## Acap3, Arf-GAP with coiled-coil, ANK repeat and PH domain-containing protein in Rattus norvegicus [A0A0G2K5N8]

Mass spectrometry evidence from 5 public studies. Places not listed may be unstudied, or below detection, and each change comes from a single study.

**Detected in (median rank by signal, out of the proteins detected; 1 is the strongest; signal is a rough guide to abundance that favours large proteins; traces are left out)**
frontal cortex	rank 3000 of 6700 (1 study)
hippocampus	rank 3800 of 7300 (2 studies, 3700 to 3900)
INS-1E cells	rank 5800 of 10000 (1 study)

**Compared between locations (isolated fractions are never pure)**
cytoplasm vs total lysate — Rattus norvegicus INS-1E cells — 1.7-fold higher (n=3)

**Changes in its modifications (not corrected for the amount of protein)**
S118 and/or S121 phosphorylation (D4A346): hyperosmotic stress vs untreated — differentiated rat L6 myotubes — 1.7-fold lower (n=3)